## EG:152A3.5 protein (Fbgn0003116 (pn), Drosophila melanogaster

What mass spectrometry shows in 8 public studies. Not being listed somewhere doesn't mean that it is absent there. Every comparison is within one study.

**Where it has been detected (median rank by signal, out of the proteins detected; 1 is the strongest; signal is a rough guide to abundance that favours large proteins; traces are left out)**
- testis  #1800 of 5700 (1 study)
- S2R+ cells  #2000 of 4200 (1 study)
- head  #2300 of 5300 (3 studies, 1600 to 2800)
- prepupa  #4800 of 6900 (1 study)

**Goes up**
- fat body of third instar Drosophila melanogaster larvae | POLγ exonuclease-deficient mtDNA mutator vs tamas wild-type control | 2.4× (n=4)

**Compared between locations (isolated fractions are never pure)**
- Drosophila melanogaster | jump muscle vs flight muscle | 1.8× lower (n=2)